Toxoplasma gondii TGGT1_235370 – Protein kinase domain-containing protein

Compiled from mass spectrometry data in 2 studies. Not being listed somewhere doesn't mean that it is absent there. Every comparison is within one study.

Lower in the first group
• Toxoplasma gondii GT1 tachyzoites purified from infected human foreskin fibroblast cultures | iron depletion (deferoxamine) vs control | quantified only in control (n=3)
• Toxoplasma gondii tachyzoites (RH dKU80 background) complemented with TgPRO, grown in human fibroblasts and isolated | 1% oxygen vs 21% oxygen, in parasites with wild-type TgPRO | 1.5-fold (n=3)
• Toxoplasma gondii tachyzoites (RH dKU80 background) complemented with TgPRO, grown in human fibroblasts and isolated | 1% oxygen vs 21% oxygen, in parasites with RNA-binding-deficient TgPRO mutant | 1.5-fold (n=3)